## Proximity partners of TurboID-SCAPER in human HEK293 cells treated with combretastatin A4

SCAPER is an adaptor that TTC5 recruits to ribosomes making tubulin, and it links them to the CCR4-NOT deadenylase so that tubulin mRNAs are degraded. TurboID-SCAPER was expressed in SCAPER-knockout Flp-In T-REx HEK293 cells. The cells were treated with the microtubule-depolymerizing drug combretastatin A4 to trigger tubulin autoregulation and then given biotin. Streptavidin pull-downs were compared with those from parental cells lacking the fusion.

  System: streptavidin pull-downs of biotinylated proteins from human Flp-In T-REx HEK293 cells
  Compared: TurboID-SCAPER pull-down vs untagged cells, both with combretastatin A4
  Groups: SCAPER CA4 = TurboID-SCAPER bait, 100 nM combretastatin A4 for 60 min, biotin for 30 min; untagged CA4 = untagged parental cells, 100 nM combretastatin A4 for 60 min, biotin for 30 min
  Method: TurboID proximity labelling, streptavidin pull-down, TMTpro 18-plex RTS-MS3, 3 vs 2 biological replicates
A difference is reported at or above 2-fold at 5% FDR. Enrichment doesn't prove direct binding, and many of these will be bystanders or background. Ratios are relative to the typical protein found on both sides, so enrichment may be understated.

Of 777 proteins compared, 181 were enriched.

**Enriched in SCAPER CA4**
{"Gene name": "LYPLA2", "Protein name": "Acyl-protein thioesterase 2", "Fold": "41-fold", "Same direction in": "3/3"}
{"Gene name": "SYAP1", "Protein name": "Synapse-associated protein 1", "Fold": "31-fold", "Same direction in": "3/3"}
{"Gene name": "TUBA1C", "Protein name": "Tubulin alpha-1C chain", "Fold": "30-fold", "Same direction in": "3/3"}
{"Gene name": "TUBA1B", "Protein name": "Tubulin alpha-1B chain", "Fold": "21-fold", "Same direction in": "3/3"}
{"Gene name": "GSPT1", "Protein name": "Eukaryotic peptide chain release factor GTP-binding subunit ERF3A", "Fold": "20-fold", "Same direction in": "3/3"}
{"Gene name": "BLTP3B", "Protein name": "Bridge-like lipid transfer protein family member 3B", "Fold": "19-fold", "Same direction in": "3/3"}
{"Gene name": "MAPRE1", "Protein name": "Microtubule-associated protein RP/EB family member 1", "Fold": "16-fold", "Same direction in": "3/3"}
{"Gene name": "DPYSL3", "Protein name": "Dihydropyrimidinase-related protein 3", "Fold": "15-fold", "Same direction in": "3/3"}
{"Gene name": "TXLNG", "Protein name": "Gamma-taxilin", "Fold": "15-fold", "Same direction in": "3/3"}
{"Gene name": "TNRC6B", "Protein name": "Trinucleotide repeat-containing gene 6B protein", "Fold": "14-fold", "Same direction in": "3/3"}
{"Gene name": "DPYSL2", "Protein name": "Dihydropyrimidinase-related protein 2", "Fold": "12-fold", "Same direction in": "3/3"}
{"Gene name": "RHEB", "Protein name": "GTP-binding protein Rheb", "Fold": "9.8-fold", "Same direction in": "3/3"}
{"Gene name": "CNOT1", "Protein name": "CCR4-NOT transcription complex subunit 1", "Fold": "9.2-fold", "Same direction in": "3/3"}
{"Gene name": "DYNC1LI1", "Protein name": "Cytoplasmic dynein 1 light intermediate chain 1", "Fold": "9.2-fold", "Same direction in": "3/3"}
{"Gene name": "CNOT8", "Protein name": "CCR4-NOT transcription complex subunit 8", "Fold": "9.1-fold", "Same direction in": "3/3"}
{"Gene name": "SCAPER", "Protein name": "S phase cyclin A-associated protein in the endoplasmic reticulum", "Fold": "9.1-fold", "Same direction in": "3/3"}
{"Gene name": "USP15", "Protein name": "Ubiquitin carboxyl-terminal hydrolase 15", "Fold": "8.6-fold", "Same direction in": "3/3"}
{"Gene name": "CCNA2", "Protein name": "Cyclin-A2", "Fold": "8.4-fold", "Same direction in": "3/3"}
{"Gene name": "TTK", "Protein name": "Dual specificity protein kinase TTK", "Fold": "7.2-fold", "Same direction in": "3/3"}
{"Gene name": "WIPI2", "Protein name": "WD repeat domain phosphoinositide-interacting protein 2", "Fold": "7-fold", "Same direction in": "3/3"}
{"Gene name": "DNM1L", "Protein name": "Dynamin-1-like protein", "Fold": "7-fold", "Same direction in": "3/3"}
{"Gene name": "CCNB2", "Protein name": "G2/mitotic-specific cyclin-B2", "Fold": "7-fold", "Same direction in": "3/3"}
{"Gene name": "PALLD", "Protein name": "Palladin", "Fold": "6.7-fold", "Same direction in": "3/3"}
{"Gene name": "TRIP4", "Protein name": "Activating signal cointegrator 1", "Fold": "6.6-fold", "Same direction in": "3/3"}
{"Gene name": "GIGYF2", "Protein name": "GRB10-interacting GYF protein 2", "Fold": "6.6-fold", "Same direction in": "3/3"}
{"Gene name": "SNCA", "Protein name": "Alpha-synuclein", "Fold": "6.4-fold", "Same direction in": "3/3"}
{"Gene name": "SNRPB/SNRPN", "Protein name": "Small nuclear ribonucleoprotein-associated proteins B and B'", "Fold": "6.4-fold", "Same direction in": "3/3"}
{"Gene name": "MAGED2", "Protein name": "Melanoma-associated antigen D2", "Fold": "6.4-fold", "Same direction in": "3/3"}
{"Gene name": "YTHDC2", "Protein name": "3'-5' RNA helicase YTHDC2", "Fold": "6.3-fold", "Same direction in": "3/3"}
{"Gene name": "ABCF2", "Protein name": "ATP-binding cassette sub-family F member 2", "Fold": "6.2-fold", "Same direction in": "3/3"}
{"Gene name": "EHBP1", "Protein name": "EH domain-binding protein 1", "Fold": "6.2-fold", "Same direction in": "3/3"}
{"Gene name": "PDCD5", "Protein name": "Programmed cell death protein 5", "Fold": "6.2-fold", "Same direction in": "3/3"}
{"Gene name": "GTPBP1", "Protein name": "GTP-binding protein 1", "Fold": "6.2-fold", "Same direction in": "3/3"}
{"Gene name": "PAK2", "Protein name": "Serine/threonine-protein kinase PAK 2", "Fold": "6.1-fold", "Same direction in": "3/3"}
{"Gene name": "DCLRE1A", "Protein name": "DNA cross-link repair 1A protein", "Fold": "5.9-fold", "Same direction in": "3/3"}
{"Gene name": "NAV1", "Protein name": "Neuron navigator 1", "Fold": "5.8-fold", "Same direction in": "3/3"}
{"Gene name": "TANK", "Protein name": "TRAF family member-associated NF-kappa-B activator", "Fold": "5.7-fold", "Same direction in": "3/3"}
{"Gene name": "UNK", "Protein name": "RING finger protein unkempt homolog", "Fold": "5.6-fold", "Same direction in": "3/3"}
{"Gene name": "CD2AP", "Protein name": "CD2-associated protein", "Fold": "5.6-fold", "Same direction in": "3/3"}
{"Gene name": "SF3B3", "Protein name": "Splicing factor 3B subunit 3", "Fold": "5.5-fold", "Same direction in": "3/3"}
{"Gene name": "CSDE1", "Protein name": "Cold shock domain-containing protein E1", "Fold": "5.5-fold", "Same direction in": "3/3"}
{"Gene name": "EDC3", "Protein name": "Enhancer of mRNA-decapping protein 3", "Fold": "5.4-fold", "Same direction in": "3/3"}
{"Gene name": "EML4", "Protein name": "Echinoderm microtubule-associated protein-like 4", "Fold": "5.4-fold", "Same direction in": "3/3"}
{"Gene name": "CORO7", "Protein name": "Coronin-7", "Fold": "5.4-fold", "Same direction in": "3/3"}
{"Gene name": "TRIM9", "Protein name": "E3 ubiquitin-protein ligase TRIM9", "Fold": "5.3-fold", "Same direction in": "3/3"}
{"Gene name": "TUT4", "Protein name": "Terminal uridylyltransferase 4", "Fold": "5.1-fold", "Same direction in": "3/3"}
{"Gene name": "BCR", "Protein name": "Breakpoint cluster region protein", "Fold": "4.9-fold", "Same direction in": "3/3"}
{"Gene name": "GOLGA3", "Protein name": "Golgin subfamily A member 3", "Fold": "4.7-fold", "Same direction in": "3/3"}
{"Gene name": "PHKA1", "Protein name": "Phosphorylase b kinase regulatory subunit alpha, skeletal muscle isoform", "Fold": "4.7-fold", "Same direction in": "3/3"}
{"Gene name": "NUP214", "Protein name": "Nuclear pore complex protein Nup214", "Fold": "4.7-fold", "Same direction in": "3/3"}
{"Gene name": "NUP133", "Protein name": "Nuclear pore complex protein Nup133", "Fold": "4.7-fold", "Same direction in": "3/3"}
{"Gene name": "BRIP1", "Protein name": "Fanconi anemia group J protein", "Fold": "4.4-fold", "Same direction in": "3/3"}
{"Gene name": "KNL1", "Protein name": "Outer kinetochore KNL1 complex subunit KNL1", "Fold": "4.4-fold", "Same direction in": "3/3"}
{"Gene name": "ANKHD1", "Protein name": "Ankyrin repeat and KH domain-containing protein 1", "Fold": "4.3-fold", "Same direction in": "3/3"}
{"Gene name": "MAP1B", "Protein name": "Microtubule-associated protein 1B", "Fold": "4.3-fold", "Same direction in": "3/3"}
{"Gene name": "AP3D1", "Protein name": "AP-3 complex subunit delta-1", "Fold": "4.3-fold", "Same direction in": "3/3"}
{"Gene name": "BCAS3", "Protein name": "BCAS3 microtubule associated cell migration factor", "Fold": "4.1-fold", "Same direction in": "3/3"}
{"Gene name": "JPT2", "Protein name": "Jupiter microtubule associated homolog 2", "Fold": "4.1-fold", "Same direction in": "3/3"}
{"Gene name": "CCDC138", "Protein name": "Coiled-coil domain-containing protein 138", "Fold": "4.1-fold", "Same direction in": "3/3"}
{"Gene name": "N4BP2", "Protein name": "NEDD4-binding protein 2", "Fold": "4.1-fold", "Same direction in": "3/3"}
{"Gene name": "MAP4", "Protein name": "Microtubule-associated protein 4", "Fold": "4-fold", "Same direction in": "3/3"}
{"Gene name": "SPATS2", "Protein name": "Spermatogenesis-associated serine-rich protein 2", "Fold": "4-fold", "Same direction in": "3/3"}
{"Gene name": "AAK1", "Protein name": "AP2-associated protein kinase 1", "Fold": "4-fold", "Same direction in": "3/3"}
{"Gene name": "MON2", "Protein name": "Protein MON2 homolog", "Fold": "3.9-fold", "Same direction in": "3/3"}
{"Gene name": "CC2D1A", "Protein name": "Coiled-coil and C2 domain-containing protein 1A", "Fold": "3.9-fold", "Same direction in": "3/3"}
{"Gene name": "PPIP5K2", "Protein name": "Inositol hexakisphosphate and diphosphoinositol-pentakisphosphate kinase 2", "Fold": "3.8-fold", "Same direction in": "3/3"}
{"Gene name": "ZFYVE16", "Protein name": "Zinc finger FYVE domain-containing protein 16", "Fold": "3.8-fold", "Same direction in": "3/3"}
{"Gene name": "IKBKG", "Protein name": "NF-kappa-B essential modulator", "Fold": "3.8-fold", "Same direction in": "3/3"}
{"Gene name": "GPATCH4", "Protein name": "G patch domain-containing protein 4", "Fold": "3.7-fold", "Same direction in": "3/3"}
{"Gene name": "ELP1", "Protein name": "Elongator complex protein 1", "Fold": "3.7-fold", "Same direction in": "3/3"}
{"Gene name": "SRP68", "Protein name": "Signal recognition particle subunit SRP68", "Fold": "3.7-fold", "Same direction in": "3/3"}
{"Gene name": "STAU1", "Protein name": "Double-stranded RNA-binding protein Staufen homolog 1", "Fold": "3.6-fold", "Same direction in": "3/3"}
{"Gene name": "MYO1E", "Protein name": "Unconventional myosin-Ie", "Fold": "3.6-fold", "Same direction in": "3/3"}
{"Gene name": "MYO6", "Protein name": "Unconventional myosin-VI", "Fold": "3.6-fold", "Same direction in": "3/3"}
{"Gene name": "Q6ZSR9", "Protein name": "Uncharacterized protein FLJ45252", "Fold": "3.6-fold", "Same direction in": "3/3"}
{"Gene name": "TTF2", "Protein name": "Transcription termination factor 2", "Fold": "3.6-fold", "Same direction in": "3/3"}
{"Gene name": "STRN3", "Protein name": "Striatin-3", "Fold": "3.5-fold", "Same direction in": "3/3"}
{"Gene name": "XAB2", "Protein name": "Pre-mRNA-splicing factor SYF1", "Fold": "3.5-fold", "Same direction in": "3/3"}
{"Gene name": "RAB3GAP2", "Protein name": "Rab3 GTPase-activating protein non-catalytic subunit", "Fold": "3.5-fold", "Same direction in": "3/3"}
{"Gene name": "TRIM25", "Protein name": "E3 ubiquitin/ISG15 ligase TRIM25", "Fold": "3.4-fold", "Same direction in": "3/3"}
{"Gene name": "FAM117B", "Protein name": "Protein FAM117B", "Fold": "3.4-fold", "Same direction in": "3/3"}
{"Gene name": "TAGLN2", "Protein name": "Transgelin-2", "Fold": "3.4-fold", "Same direction in": "3/3"}
{"Gene name": "ATXN2", "Protein name": "Ataxin-2", "Fold": "3.4-fold", "Same direction in": "3/3"}
{"Gene name": "BLTP3A", "Protein name": "Bridge-like lipid transfer protein family member 3A", "Fold": "3.3-fold", "Same direction in": "3/3"}
{"Gene name": "SYNJ2", "Protein name": "Synaptojanin-2", "Fold": "3.3-fold", "Same direction in": "3/3"}
{"Gene name": "HELLS", "Protein name": "Lymphoid-specific helicase", "Fold": "3.3-fold", "Same direction in": "3/3"}
{"Gene name": "EXOC4", "Protein name": "Exocyst complex component 4", "Fold": "3.2-fold", "Same direction in": "3/3"}
{"Gene name": "LATS1", "Protein name": "Serine/threonine-protein kinase LATS1", "Fold": "3.2-fold", "Same direction in": "3/3"}
{"Gene name": "ALMS1", "Protein name": "Centrosome-associated protein ALMS1", "Fold": "3.2-fold", "Same direction in": "3/3"}
{"Gene name": "CCT8", "Protein name": "T-complex protein 1 subunit theta", "Fold": "3.1-fold", "Same direction in": "3/3"}
{"Gene name": "AP4E1", "Protein name": "AP-4 complex subunit epsilon-1", "Fold": "3.1-fold", "Same direction in": "3/3"}
{"Gene name": "CAMSAP1", "Protein name": "Calmodulin-regulated spectrin-associated protein 1", "Fold": "3.1-fold", "Same direction in": "3/3"}
{"Gene name": "SPAG5", "Protein name": "Sperm-associated antigen 5", "Fold": "3.1-fold", "Same direction in": "3/3"}
{"Gene name": "SYNRG", "Protein name": "Synergin gamma", "Fold": "3-fold", "Same direction in": "3/3"}
{"Gene name": "IARS2", "Protein name": "Isoleucine--tRNA ligase, mitochondrial", "Fold": "3-fold", "Same direction in": "3/3"}
{"Gene name": "SYDE1", "Protein name": "Rho GTPase-activating protein SYDE1", "Fold": "3-fold", "Same direction in": "3/3"}
{"Gene name": "STAT3", "Protein name": "Signal transducer and activator of transcription 3", "Fold": "3-fold", "Same direction in": "3/3"}
{"Gene name": "CCP110", "Protein name": "Centriolar coiled-coil protein of 110 kDa", "Fold": "2.9-fold", "Same direction in": "3/3"}
{"Gene name": "GSPT2", "Protein name": "Eukaryotic peptide chain release factor GTP-binding subunit ERF3B", "Fold": "2.9-fold", "Same direction in": "3/3"}
{"Gene name": "HSPH1", "Protein name": "Heat shock protein 105 kDa", "Fold": "2.9-fold", "Same direction in": "3/3"}
{"Gene name": "TSTD2", "Protein name": "Thiosulfate sulfurtransferase/rhodanese-like domain-containing protein 2", "Fold": "2.9-fold", "Same direction in": "3/3"}
{"Gene name": "SPATA2", "Protein name": "Spermatogenesis-associated protein 2", "Fold": "2.9-fold", "Same direction in": "3/3"}
{"Gene name": "EIF3C/EIF3CL", "Protein name": "Eukaryotic translation initiation factor 3 subunit C", "Fold": "2.9-fold", "Same direction in": "3/3"}
{"Gene name": "SLK", "Protein name": "STE20-like serine/threonine-protein kinase", "Fold": "2.9-fold", "Same direction in": "3/3"}
{"Gene name": "TP53BP2", "Protein name": "Apoptosis-stimulating of p53 protein 2", "Fold": "2.8-fold", "Same direction in": "3/3"}
{"Gene name": "CLIP1", "Protein name": "CAP-Gly domain-containing linker protein 1", "Fold": "2.8-fold", "Same direction in": "3/3"}
{"Gene name": "CORO1C", "Protein name": "Coronin-1C", "Fold": "2.8-fold", "Same direction in": "3/3"}
{"Gene name": "MPHOSPH9", "Protein name": "M-phase phosphoprotein 9", "Fold": "2.8-fold", "Same direction in": "3/3"}
{"Gene name": "MAP7", "Protein name": "Ensconsin", "Fold": "2.8-fold", "Same direction in": "3/3"}
{"Gene name": "USP16", "Protein name": "Ubiquitin carboxyl-terminal hydrolase 16", "Fold": "2.8-fold", "Same direction in": "3/3"}
{"Gene name": "UBAP2L", "Protein name": "Ubiquitin-associated protein 2-like", "Fold": "2.8-fold", "Same direction in": "3/3"}
{"Gene name": "CDC20", "Protein name": "Cell division cycle protein 20 homolog", "Fold": "2.7-fold", "Same direction in": "3/3"}
{"Gene name": "WASL", "Protein name": "Actin nucleation-promoting factor WASL", "Fold": "2.7-fold", "Same direction in": "3/3"}
{"Gene name": "AP3B1", "Protein name": "AP-3 complex subunit beta-1", "Fold": "2.7-fold", "Same direction in": "3/3"}
{"Gene name": "NR3C1", "Protein name": "Glucocorticoid receptor", "Fold": "2.7-fold", "Same direction in": "3/3"}
{"Gene name": "ABCF1", "Protein name": "ATP-binding cassette sub-family F member 1", "Fold": "2.7-fold", "Same direction in": "3/3"}
{"Gene name": "FHL1", "Protein name": "Four and a half LIM domains protein 1", "Fold": "2.7-fold", "Same direction in": "3/3"}
{"Gene name": "SNF8", "Protein name": "Vacuolar-sorting protein SNF8", "Fold": "2.7-fold", "Same direction in": "3/3"}
{"Gene name": "SPAG9", "Protein name": "C-Jun-amino-terminal kinase-interacting protein 4", "Fold": "2.6-fold", "Same direction in": "3/3"}
{"Gene name": "TUT7", "Protein name": "Terminal uridylyltransferase 7", "Fold": "2.6-fold", "Same direction in": "3/3"}
{"Gene name": "PLEKHA5", "Protein name": "Pleckstrin homology domain-containing family A member 5", "Fold": "2.6-fold", "Same direction in": "3/3"}
{"Gene name": "SEC23IP", "Protein name": "SEC23-interacting protein", "Fold": "2.5-fold", "Same direction in": "3/3"}
{"Gene name": "SERBP1", "Protein name": "SERPINE1 mRNA-binding protein 1", "Fold": "2.5-fold", "Same direction in": "3/3"}
{"Gene name": "BRCA1", "Protein name": "Breast cancer type 1 susceptibility protein", "Fold": "2.5-fold", "Same direction in": "3/3"}
{"Gene name": "DST", "Protein name": "Dystonin", "Fold": "2.5-fold", "Same direction in": "3/3"}
{"Gene name": "NUDT5", "Protein name": "ADP-sugar pyrophosphatase", "Fold": "2.5-fold", "Same direction in": "3/3"}
{"Gene name": "SNX1", "Protein name": "Sorting nexin-1", "Fold": "2.5-fold", "Same direction in": "3/3"}
{"Gene name": "TPX2", "Protein name": "Targeting protein for Xklp2", "Fold": "2.5-fold", "Same direction in": "3/3"}
{"Gene name": "LUZP1", "Protein name": "Leucine zipper protein 1", "Fold": "2.5-fold", "Same direction in": "3/3"}
{"Gene name": "ABR", "Protein name": "Active breakpoint cluster region-related protein", "Fold": "2.5-fold", "Same direction in": "3/3"}
{"Gene name": "MAPT", "Protein name": "Microtubule-associated protein tau", "Fold": "2.4-fold", "Same direction in": "3/3"}
{"Gene name": "CPAP", "Protein name": "Centrosomal P4.1-associated protein", "Fold": "2.4-fold", "Same direction in": "3/3"}
{"Gene name": "AFTPH", "Protein name": "Aftiphilin", "Fold": "2.4-fold", "Same direction in": "3/3"}
{"Gene name": "PIK3C2A", "Protein name": "Phosphatidylinositol 4-phosphate 3-kinase C2 domain-containing subunit alpha", "Fold": "2.4-fold", "Same direction in": "3/3"}
{"Gene name": "GAPVD1", "Protein name": "GTPase-activating protein and VPS9 domain-containing protein 1", "Fold": "2.4-fold", "Same direction in": "3/3"}
{"Gene name": "KLC1", "Protein name": "Kinesin light chain 1", "Fold": "2.4-fold", "Same direction in": "3/3"}
{"Gene name": "CALD1", "Protein name": "Caldesmon", "Fold": "2.4-fold", "Same direction in": "3/3"}
{"Gene name": "DIAPH1", "Protein name": "Protein diaphanous homolog 1", "Fold": "2.4-fold", "Same direction in": "3/3"}
{"Gene name": "TDP2", "Protein name": "Tyrosyl-DNA phosphodiesterase 2", "Fold": "2.4-fold", "Same direction in": "3/3"}
{"Gene name": "PDAP1", "Protein name": "28 kDa heat- and acid-stable phosphoprotein", "Fold": "2.4-fold", "Same direction in": "3/3"}
{"Gene name": "PLEKHG2", "Protein name": "Pleckstrin homology domain-containing family G member 2", "Fold": "2.4-fold", "Same direction in": "3/3"}
{"Gene name": "CIP2A", "Protein name": "Protein CIP2A", "Fold": "2.4-fold", "Same direction in": "3/3"}
{"Gene name": "FLNA", "Protein name": "Filamin-A", "Fold": "2.3-fold", "Same direction in": "3/3"}
{"Gene name": "FOXO3", "Protein name": "Forkhead box protein O3", "Fold": "2.3-fold", "Same direction in": "3/3"}
{"Gene name": "TBC1D10B", "Protein name": "TBC1 domain family member 10B", "Fold": "2.3-fold", "Same direction in": "3/3"}
{"Gene name": "WNK1", "Protein name": "Serine/threonine-protein kinase WNK1", "Fold": "2.3-fold", "Same direction in": "3/3"}
{"Gene name": "CEP350", "Protein name": "Centrosome-associated protein 350", "Fold": "2.3-fold", "Same direction in": "3/3"}
{"Gene name": "SKA3", "Protein name": "Spindle and kinetochore-associated protein 3", "Fold": "2.2-fold", "Same direction in": "3/3"}
{"Gene name": "CKAP2", "Protein name": "Cytoskeleton-associated protein 2", "Fold": "2.2-fold", "Same direction in": "3/3"}
{"Gene name": "VPS37A", "Protein name": "Vacuolar protein sorting-associated protein 37A", "Fold": "2.2-fold", "Same direction in": "3/3"}
{"Gene name": "MAP1A", "Protein name": "Microtubule-associated protein 1A", "Fold": "2.2-fold", "Same direction in": "3/3"}
{"Gene name": "ATG2B", "Protein name": "Autophagy-related protein 2 homolog B", "Fold": "2.2-fold", "Same direction in": "3/3"}
{"Gene name": "VPS50", "Protein name": "Syndetin", "Fold": "2.2-fold", "Same direction in": "3/3"}
{"Gene name": "SEPTIN9", "Protein name": "Septin-9", "Fold": "2.2-fold", "Same direction in": "3/3"}
{"Gene name": "BUB1B", "Protein name": "Mitotic checkpoint serine/threonine-protein kinase BUB1 beta", "Fold": "2.1-fold", "Same direction in": "3/3"}
{"Gene name": "TANC1", "Protein name": "Protein TANC1", "Fold": "2.1-fold", "Same direction in": "3/3"}
{"Gene name": "CENPE", "Protein name": "Centromere-associated protein E", "Fold": "2.1-fold", "Same direction in": "3/3"}
{"Gene name": "SPG11", "Protein name": "Spatacsin", "Fold": "2.1-fold", "Same direction in": "3/3"}
{"Gene name": "SPART", "Protein name": "Spartin", "Fold": "2.1-fold", "Same direction in": "3/3"}
{"Gene name": "SF3A3", "Protein name": "Splicing factor 3A subunit 3", "Fold": "2.1-fold", "Same direction in": "3/3"}
{"Gene name": "IPO9", "Protein name": "Importin-9", "Fold": "2-fold", "Same direction in": "3/3"}

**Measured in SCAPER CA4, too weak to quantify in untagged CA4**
{"Gene": "EIF4B", "Description": "Eukaryotic translation initiation factor 4B", "Replicates detected": "3/3"}
{"Gene": "RANBP1", "Description": "Ran-specific GTPase-activating protein", "Replicates detected": "3/3"}
{"Gene": "AMPD2", "Description": "AMP deaminase 2", "Replicates detected": "3/3"}
{"Gene": "C1orf198", "Description": "Uncharacterized protein C1orf198", "Replicates detected": "3/3"}
{"Gene": "AGFG1", "Description": "Arf-GAP domain and FG repeat-containing protein 1", "Replicates detected": "3/3"}
{"Gene": "IRS2", "Description": "Insulin receptor substrate 2", "Replicates detected": "3/3"}
{"Gene": "TOB2", "Description": "Protein Tob2", "Replicates detected": "3/3"}
{"Gene": "APBB1", "Description": "Amyloid beta precursor protein binding family B member 1", "Replicates detected": "3/3"}
{"Gene": "CDV3", "Description": "Protein CDV3 homolog", "Replicates detected": "3/3"}
{"Gene": "STEEP1", "Description": "STING ER exit protein", "Replicates detected": "3/3"}
{"Gene": "PINX1", "Description": "PIN2/TERF1-interacting telomerase inhibitor 1", "Replicates detected": "3/3"}
{"Gene": "BUB1", "Description": "Mitotic checkpoint serine/threonine-protein kinase BUB1", "Replicates detected": "3/3"}
{"Gene": "STMN3", "Description": "Stathmin-3", "Replicates detected": "3/3"}
{"Gene": "GLO1", "Description": "Lactoylglutathione lyase", "Replicates detected": "3/3"}
{"Gene": "DENND6A", "Description": "Protein DENND6A", "Replicates detected": "3/3"}
{"Gene": "JPT1", "Description": "Jupiter microtubule associated homolog 1", "Replicates detected": "3/3"}
{"Gene": "PAICS", "Description": "Bifunctional phosphoribosylaminoimidazole carboxylase/phosphoribosylaminoimidazole succinocarboxamide synthetase", "Replicates detected": "3/3"}
{"Gene": "GART", "Description": "Trifunctional purine biosynthetic protein adenosine-3", "Replicates detected": "3/3"}
{"Gene": "TAB1", "Description": "TGF-beta-activated kinase 1 and MAP3K7-binding protein 1", "Replicates detected": "3/3"}
{"Gene": "ACTMAP", "Description": "Actin maturation protease", "Replicates detected": "3/3"}

The enriched set includes CCR4-NOT subunits CNOT1 and CNOT8, the deadenylation-linked TOB2, and the translational repressors GIGYF2 and TNRC6B. Alpha-tubulins, cyclin A2, a known SCAPER partner, and mitotic kinases such as BUB1 and TTK are also enriched. Proteins found near SCAPER by proximity labelling are not necessarily direct binders.